**LSM8 (LSM8 homolog, U6 small nuclear RNA associated (S. cerevisiae)), Equus caballus**

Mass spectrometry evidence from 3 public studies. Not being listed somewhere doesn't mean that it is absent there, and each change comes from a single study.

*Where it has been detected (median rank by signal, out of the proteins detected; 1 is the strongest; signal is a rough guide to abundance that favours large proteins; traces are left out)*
  endometrium: rank 1200 of 2000 (1 study)
  right atrium: rank 1900 of 3900 (2 studies, 1400 to 2300)
  right ventricle: rank 2100 of 4600 (1 study)
  left atrium: rank 1900 of 3800 (2 studies, 1500 to 2300)
  left ventricle: rank 2000 of 3600 (2 studies, 1500 to 2400)